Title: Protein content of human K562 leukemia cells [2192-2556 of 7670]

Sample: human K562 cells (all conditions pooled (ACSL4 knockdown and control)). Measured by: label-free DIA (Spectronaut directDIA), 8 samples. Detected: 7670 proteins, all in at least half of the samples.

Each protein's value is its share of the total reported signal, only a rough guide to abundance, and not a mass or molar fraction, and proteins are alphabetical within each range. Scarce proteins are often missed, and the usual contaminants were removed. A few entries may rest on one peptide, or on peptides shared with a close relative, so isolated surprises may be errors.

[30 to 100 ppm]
gene	protein
ABCB10	ATP-binding cassette sub-family B member 10, mitochondrial
ABHD11	sn-1-specific diacylglycerol lipase ABHD11
ABL1	Tyrosine-protein kinase ABL1
ACADSB	Short/branched chain specific acyl-CoA dehydrogenase, mitochondrial
ACSL1	Long-chain-fatty-acid--CoA ligase 1
AGFG1	Arf-GAP domain and FG repeat-containing protein 1
AGO1	Protein argonaute-1
AGO2	Protein argonaute-2
AGPS	Alkyldihydroxyacetonephosphate synthase, peroxisomal
AGTRAP	Type-1 angiotensin II receptor-associated protein
ALG5	Dolichyl-phosphate beta-glucosyltransferase
ALG8	Dolichyl pyrophosphate Glc1Man9GlcNAc2 alpha-1,3-glucosyltransferase
ANKRD17	Ankyrin repeat domain-containing protein 17
ANLN	Anillin
ANXA13	Annexin A13
ANXA6	Annexin A6
APBA1	Amyloid-beta A4 precursor protein-binding family A member 1
APIP	Methylthioribulose-1-phosphate dehydratase
APOBEC3C	DNA dC->dU-editing enzyme APOBEC-3C
ARL3	ADP-ribosylation factor-like protein 3
ARL6IP5	PRA1 family protein 3
ARMC1	Armadillo repeat-containing protein 1
ARMC6	Armadillo repeat-containing protein 6
ARMCX3	Armadillo repeat-containing X-linked protein 3
ASCC2	Activating signal cointegrator 1 complex subunit 2
ASF1A	Histone chaperone ASF1A
ATAD2	ATPase family AAA domain-containing protein 2
ATG3	Ubiquitin-like-conjugating enzyme ATG3
ATP6AP1	V-type proton ATPase subunit S1
ATP6V1G1	V-type proton ATPase subunit G 1
ATP6V1G2	V-type proton ATPase subunit G 2
BNIP1	Vesicle transport protein SEC20
BRAT1	Integrator complex assembly factor BRAT1
BUB1	Mitotic checkpoint serine/threonine-protein kinase BUB1
C11orf68	UPF0696 protein C11orf68
C1D	Nuclear nucleic acid-binding protein C1D
C9orf78	Splicing factor C9orf78
CARD11	Caspase recruitment domain-containing protein 11
CDC23	Cell division cycle protein 23 homolog
CDC27	Cell division cycle protein 27 homolog
CDC34	Ubiquitin-conjugating enzyme E2 R1
CDK7	Cyclin-dependent kinase 7
CDKAL1	Threonylcarbamoyladenosine tRNA methylthiotransferase
CELF2	CUGBP Elav-like family member 2
CERT1	Ceramide transfer protein
CHAF1A	Chromatin assembly factor 1 subunit A
CHD3	Chromodomain-helicase-DNA-binding protein 3
CHMP5	Charged multivesicular body protein 5
CHPT1	Cholinephosphotransferase 1
CHTF18	Chromosome transmission fidelity protein 18 homolog
CHTOP	Chromatin target of PRMT1 protein
CIAO2A	Cytosolic iron-sulfur assembly component 2A
CLPTM1L	Lipid scramblase CLPTM1L
CLTA	Clathrin light chain A
CNOT9	CCR4-NOT transcription complex subunit 9
COPS8	COP9 signalosome complex subunit 8
COX20	Cytochrome c oxidase assembly protein COX20, mitochondrial
CPNE8	Copine-8
CSTF1	Cleavage stimulation factor subunit 1
CTPS2	CTP synthase 2
CTTN	Src substrate cortactin
CTU2	Cytoplasmic tRNA 2-thiolation protein 2
CWC15	Spliceosome-associated protein CWC15 homolog
CWC22	Pre-mRNA-splicing factor CWC22 homolog
CZIB	CXXC motif containing zinc binding protein
DBT	Lipoamide acyltransferase component of branched-chain alpha-keto acid dehydrogenase complex, mitochondrial
DCK	Deoxycytidine kinase
DCTN3	Dynactin subunit 3
DDX10	Probable ATP-dependent RNA helicase DDX10
DDX20	Probable ATP-dependent RNA helicase DDX20
DGAT1	Diacylglycerol O-acyltransferase 1
DHPS	Deoxyhypusine synthase
DHRS1	Dehydrogenase/reductase SDR family member 1
DNAJB11	DnaJ homolog subfamily B member 11
DNAJB4	DnaJ homolog subfamily B member 4
DNAJC3	DnaJ homolog subfamily C member 3
DNTTIP2	Deoxynucleotidyltransferase terminal-interacting protein 2
DPF2	Zinc finger protein ubi-d4
DPH1	2-(3-amino-3-carboxypropyl)histidine synthase subunit 1
DPH2	2-(3-amino-3-carboxypropyl)histidine synthase subunit 2
DPP7	Dipeptidyl peptidase 2
DYNLL1	Dynein light chain 1, cytoplasmic
ECD	Protein ecdysoneless homolog
EED	Polycomb protein EED
EHD4	EH domain-containing protein 4
EIPR1	EARP and GARP complex-interacting protein 1
ELOVL5	Very long chain fatty acid elongase 5
ELP2	Elongator complex protein 2
EMC4	ER membrane protein complex subunit 4
EMC7	Endoplasmic reticulum membrane protein complex subunit 7
EML4	Echinoderm microtubule-associated protein-like 4
ENDOG	Endonuclease G, mitochondrial
ENOPH1	Enolase-phosphatase E1
ENY2	Transcription and mRNA export factor ENY2
EPB41L3	Band 4.1-like protein 3
ERCC2	General transcription and DNA repair factor IIH helicase subunit XPD
ERH	Enhancer of rudimentary homolog
EXOC2	Exocyst complex component 2
FAHD2A	Oxaloacetate tautomerase FAHD2A, mitochondrial
FAM20B	Glycosaminoglycan xylosylkinase
FAM50A	Protein FAM50A
FHOD1	FH1/FH2 domain-containing protein 1
FRRS1	Ferric-chelate reductase 1
FUCA1	Tissue alpha-L-fucosidase
FUCA2	Plasma alpha-L-fucosidase
GATA1	Erythroid transcription factor
GDI1	Rab GDP dissociation inhibitor alpha
GEMIN4	Gem-associated protein 4
GET4	Golgi to ER traffic protein 4 homolog
GGA2	ADP-ribosylation factor-binding protein GGA2
GLG1	Golgi apparatus protein 1
GMPR2	GMP reductase 2
GNA11	Guanine nucleotide-binding protein subunit alpha-11
GNL2	Nucleolar GTP-binding protein 2
GNS	N-acetylglucosamine-6-sulfatase
GOPC	Golgi-associated PDZ and coiled-coil motif-containing protein
GPD2	Glycerol-3-phosphate dehydrogenase, mitochondrial
GSN	Gelsolin
GTF3C1	General transcription factor 3C polypeptide 1
GTPBP1	GTP-binding protein 1
GTPBP10	GTP-binding protein 10
GUSB	Beta-glucuronidase
HAGH	Hydroxyacylglutathione hydrolase, mitochondrial
HAX1	HCLS1-associated protein X-1
HDDC2	5'-deoxynucleotidase HDDC2
HDHD2	Haloacid dehalogenase-like hydrolase domain-containing protein 2
HGS	Hepatocyte growth factor-regulated tyrosine kinase substrate
HIC2	Hypermethylated in cancer 2 protein
HIRA	Protein HIRA
HK3	Hexokinase-3
HMMR	Hyaluronan mediated motility receptor
HSDL1	Inactive hydroxysteroid dehydrogenase-like protein 1
HSPA1L	Heat shock 70 kDa protein 1-like
HUWE1	E3 ubiquitin-protein ligase HUWE1
IFITM1	Interferon-induced transmembrane protein 1
IFT25	Intraflagellar transport protein 25 homolog
IMP3	U3 small nucleolar ribonucleoprotein protein IMP3
IMP4	U3 small nucleolar ribonucleoprotein protein IMP4
INPPL1	Phosphatidylinositol 3,4,5-trisphosphate 5-phosphatase 2
IRAK1	Interleukin-1 receptor-associated kinase 1
IRF2BP2	Interferon regulatory factor 2-binding protein 2
KDM3B	Lysine-specific demethylase 3B
KLC2	Kinesin light chain 2
KLHDC4	Kelch domain-containing protein 4
KNOP1	Lysine-rich nucleolar protein 1
KNTC1	Kinetochore-associated protein 1
KTI12	Protein KTI12 homolog
KTN1	Kinectin
LAMTOR3	Ragulator complex protein LAMTOR3
LAMTOR4	Ragulator complex protein LAMTOR4
LEMD3	Inner nuclear membrane protein Man1
LNPK	Endoplasmic reticulum junction formation protein lunapark
LRRC57	Leucine-rich repeat-containing protein 57
LSG1	Large subunit GTPase 1 homolog
LSM7	U6 snRNA-associated Sm-like protein LSm7
LSS	Lanosterol synthase
LYN	Tyrosine-protein kinase Lyn
M6PR	Cation-dependent mannose-6-phosphate receptor
MAP3K4	Mitogen-activated protein kinase kinase kinase 4
MAPRE2	Microtubule-associated protein RP/EB family member 2
MARK2	Serine/threonine-protein kinase MARK2
MBD3	Methyl-CpG-binding domain protein 3
MCAT	Malonyl-CoA-acyl carrier protein transacylase, mitochondrial
MEAF6	Chromatin modification-related protein MEAF6
MEMO1	Protein MEMO1
METAP2	Methionine aminopeptidase 2
METTL13	eEF1A lysine and N-terminal methyltransferase
MFN2	Mitofusin-2
MMTAG2	Multiple myeloma tumor-associated protein 2
MND1	Meiotic nuclear division protein 1 homolog
MOB1A	MOB kinase activator 1A
MPHOSPH8	M-phase phosphoprotein 8
MRM3	rRNA methyltransferase 3, mitochondrial
MRPL13	Large ribosomal subunit protein uL13m
MRPL14	Large ribosomal subunit protein uL14m
MRPL18	Large ribosomal subunit protein uL18m
MRPL2	Large ribosomal subunit protein uL2m
MRPL21	Large ribosomal subunit protein bL21m
MRPL24	Large ribosomal subunit protein uL24m
MRPL39	Large ribosomal subunit protein mL39
MRPL4	Large ribosomal subunit protein uL4m
MRPL43	Large ribosomal subunit protein mL43
MRPL48	Large ribosomal subunit protein mL48
MRPL57	Large ribosomal subunit protein mL63
MRPS11	Small ribosomal subunit protein uS11m
MRPS21	Small ribosomal subunit protein bS21m
MRPS33	Small ribosomal subunit protein mS33
MTCH1	Mitochondrial carrier homolog 1
MTFP1	Mitochondrial fission process protein 1
MTOR	Serine/threonine-protein kinase mTOR
MYH14	Myosin-14
NADK2	NAD kinase 2, mitochondrial
NCBP3	Nuclear cap-binding protein subunit 3
NCDN	Neurochondrin
NDC1	Nucleoporin NDC1
NDUFA11	NADH dehydrogenase [ubiquinone] 1 alpha subcomplex subunit 11
NDUFA2	NADH dehydrogenase [ubiquinone] 1 alpha subcomplex subunit 2
NDUFAF3	NADH dehydrogenase [ubiquinone] 1 alpha subcomplex assembly factor 3
NDUFC2	NADH dehydrogenase [ubiquinone] 1 subunit C2
NIF3L1	NIF3-like protein 1
NIP7	60S ribosome subunit biogenesis protein NIP7 homolog
NIPBL	Nipped-B-like protein
NME3	Nucleoside diphosphate kinase 3
NOL7	U3 small nucleolar RNA-associated protein NOL7
NRBP1	Nuclear receptor-binding protein
NRM	Nurim
NT5C2	Cytosolic purine 5'-nucleotidase
NT5DC2	5'-nucleotidase domain-containing protein 2
NUBP1	Cytosolic Fe-S cluster assembly factor NUBP1
NUDT16L1	Tudor-interacting repair regulator protein
NUP37	Nucleoporin Nup37
NUSAP1	Nucleolar and spindle-associated protein 1
NUTF2	Nuclear transport factor 2
NVL	Nuclear valosin-containing protein-like
P3H1	Prolyl 3-hydroxylase 1
PAK1IP1	p21-activated protein kinase-interacting protein 1
PALS2	Protein PALS2
PARD6B	Partitioning defective 6 homolog beta
PCM1	Pericentriolar material 1 protein
PCYT2	Ethanolamine-phosphate cytidylyltransferase
PDCL3	Phosducin-like protein 3
PDS5A	Sister chromatid cohesion protein PDS5 homolog A
PDS5B	Sister chromatid cohesion protein PDS5 homolog B
PDXDC1	Pyridoxal-dependent decarboxylase domain-containing protein 1
PDXK	Pyridoxal kinase
PELO	Protein pelota homolog
PEPD	Xaa-Pro dipeptidase
PFKM	ATP-dependent 6-phosphofructokinase, muscle type
PGRMC2	Membrane-associated progesterone receptor component 2
PI4KA	Phosphatidylinositol 4-kinase alpha
PLAA	Phospholipase A-2-activating protein
PLBD2	Putative phospholipase B-like 2
PLEKHF2	Pleckstrin homology domain-containing family F member 2
PLOD1	Procollagen-lysine,2-oxoglutarate 5-dioxygenase 1
PNKP	Bifunctional polynucleotide phosphatase/kinase
PNPO	Pyridoxine-5'-phosphate oxidase
POLE3	DNA polymerase epsilon subunit 3
POLR1B	DNA-directed RNA polymerase I subunit RPA2
POLR2C	DNA-directed RNA polymerase II subunit RPB3
POLR2H	DNA-directed RNA polymerases I, II, and III subunit RPABC3
POLR3D	DNA-directed RNA polymerase III subunit RPC4
POLR3F	DNA-directed RNA polymerase III subunit RPC6
PPAN	Suppressor of SWI4 1 homolog
PPIP5K2	Inositol hexakisphosphate and diphosphoinositol-pentakisphosphate kinase 2
PPP2R5C	Serine/threonine-protein phosphatase 2A 56 kDa regulatory subunit gamma isoform
PPP2R5D	Serine/threonine-protein phosphatase 2A 56 kDa regulatory subunit delta isoform
PPP4R1	Serine/threonine-protein phosphatase 4 regulatory subunit 1
PRCP	Lysosomal Pro-X carboxypeptidase
PRKAR1A	cAMP-dependent protein kinase type I-alpha regulatory subunit
PRP4K	Serine/threonine-protein kinase PRP4 homolog
PSMD10	26S proteasome non-ATPase regulatory subunit 10
PSME1	Proteasome activator complex subunit 1
PSME2	Proteasome activator complex subunit 2
PWP2	Periodic tryptophan protein 2 homolog
QKI	KH domain-containing RNA-binding protein QKI
QNG1	Queuosine 5'-phosphate N-glycosylase/hydrolase
RAB11FIP1	Rab11 family-interacting protein 1
RAB28	Ras-related protein Rab-28
RAB3GAP1	Rab3 GTPase-activating protein catalytic subunit
RAB8A	Ras-related protein Rab-8A
RBM27	RNA-binding protein 27
RBM5	RNA-binding protein 5
RCC1L	RCC1-like G exchanging factor-like protein
RCOR1	REST corepressor 1
RDH14	Retinol dehydrogenase 14
REPIN1	DNA-binding protein REPIN1
RHOB	Rho-related GTP-binding protein RhoB
RHOT1	Mitochondrial Rho GTPase 1
RIDA	2-iminobutanoate/2-iminopropanoate deaminase
RNASEH2A	Ribonuclease H2 subunit A
ROCK2	Rho-associated protein kinase 2
RPAP3	RNA polymerase II-associated protein 3
RPL7L1	Ribosomal protein uL30-like
RPP14	Ribonuclease P protein subunit p14
RPS15	Small ribosomal subunit protein uS19
RRP15	RRP15-like protein
RSL24D1	Probable ribosome biogenesis protein RLP24
RUFY1	RUN and FYVE domain-containing protein 1
S100A11	Protein S100-A11
SAMHD1	Deoxynucleoside triphosphate triphosphohydrolase SAMHD1
SCAF4	SR-related and CTD-associated factor 4
SCD	Stearoyl-CoA desaturase
SCLY	Selenocysteine lyase
SCO1	Protein SCO1 homolog, mitochondrial
SCP2	Sterol carrier protein 2
SCRIB	Protein scribble homolog
SCYL2	SCY1-like protein 2
SDAD1	Protein SDA1 homolog
SEC24B	Protein transport protein Sec24B
SELENOI	Ethanolaminephosphotransferase 1
SF3A2	Splicing factor 3A subunit 2
SH3GLB2	Endophilin-B2
SHPK	Sedoheptulokinase
SIRPB1	Signal-regulatory protein beta-1
SKIC8	Superkiller complex protein 8
SLC29A1	Equilibrative nucleoside transporter 1
SLC35B2	Adenosine 3'-phospho 5'-phosphosulfate transporter 1
SMAD4	Mothers against decapentaplegic homolog 4
SMAP1	Stromal membrane-associated protein 1
SMARCD1	SWI/SNF-related matrix-associated actin-dependent regulator of chromatin subfamily D member 1
SMARCE1	SWI/SNF-related matrix-associated actin-dependent regulator of chromatin subfamily E member 1
SMPD4	Sphingomyelin phosphodiesterase 4
SNX27	Sorting nexin-27
SNX6	Sorting nexin-6
SPC25	Kinetochore protein Spc25
SREK1	Splicing regulatory glutamine/lysine-rich protein 1
STAMBP	STAM-binding protein
STEEP1	STING ER exit protein
STOM	Stomatin
STUB1	E3 ubiquitin-protein ligase CHIP
STXBP3	Syntaxin-binding protein 3
SUPT4H1	Transcription elongation factor SPT4
SURF1	Surfeit locus protein 1
SYMPK	Symplekin
TAOK1	Serine/threonine-protein kinase TAO1
TBC1D13	TBC1 domain family member 13
TBL1XR1	F-box-like/WD repeat-containing protein TBL1XR1
TCEA2	Transcription elongation factor A protein 2
TELO2	Telomere length regulation protein TEL2 homolog
TERF2	Telomeric repeat-binding factor 2
THOC3	THO complex subunit 3
THOC5	THO complex subunit 5
TIMM13	Mitochondrial import inner membrane translocase subunit Tim13
TIMM23	Mitochondrial import inner membrane translocase subunit Tim23
TLE3	Transducin-like enhancer protein 3
TMCO1	Calcium load-activated calcium channel
TMED9	Transmembrane emp24 domain-containing protein 9
TMEM50A	Transmembrane protein 50A
TOMM40	Mitochondrial import receptor subunit TOM40 homolog
TPRKB	EKC/KEOPS complex subunit TPRKB
TRAPPC3	Trafficking protein particle complex subunit 3
TRIM33	E3 ubiquitin-protein ligase TRIM33
TRIP12	E3 ubiquitin-protein ligase TRIP12
TRMT1L	tRNA (guanine(27)-N(2))-dimethyltransferase
TRNT1	CCA tRNA nucleotidyltransferase 1, mitochondrial
TTC1	Tetratricopeptide repeat protein 1
TTC27	Tetratricopeptide repeat protein 27
TTC31	Tetratricopeptide repeat protein 31
TTI1	TELO2-interacting protein 1 homolog
TUBGCP2	Gamma-tubulin complex component 2
TXLNA	Alpha-taxilin
UBE2E1	Ubiquitin-conjugating enzyme E2 E1
UBE2O	(E3-independent) E2 ubiquitin-conjugating enzyme
UBE2T	Ubiquitin-conjugating enzyme E2 T
UBE3A	Ubiquitin-protein ligase E3A
UBE4A	Ubiquitin conjugation factor E4 A
UBE4B	Ubiquitin conjugation factor E4 B
UFL1	E3 UFM1-protein ligase 1
UHRF1	E3 ubiquitin-protein ligase UHRF1
URB2	Unhealthy ribosome biogenesis protein 2 homolog
USP24	Ubiquitin carboxyl-terminal hydrolase 24
UTP20	Small subunit processome component 20 homolog
VAV1	Proto-oncogene vav
VIRMA	Protein virilizer homolog
VPS25	Vacuolar protein-sorting-associated protein 25
VPS4A	Vacuolar protein sorting-associated protein 4A
WASF2	Actin-binding protein WASF2
WDR26	WD repeat-containing protein 26
WDR36	WD repeat-containing protein 36
WDR4	tRNA (guanine-N(7)-)-methyltransferase non-catalytic subunit WDR4
ZCCHC8	Zinc finger CCHC domain-containing protein 8
ZFR	Zinc finger RNA-binding protein
ZNF439	Zinc finger protein 439
ZNF512	Zinc finger protein 512
ZNF622	Cytoplasmic 60S subunit biogenesis factor ZNF622